== CL 18:1_18:2_18:2_22:5 ==

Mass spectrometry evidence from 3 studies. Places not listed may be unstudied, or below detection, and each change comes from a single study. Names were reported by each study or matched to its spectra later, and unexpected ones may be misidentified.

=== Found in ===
- adrenal gland (Mus musculus): 1 study
- liver (Mus musculus): 1 study
- heart (Mus musculus): 1 study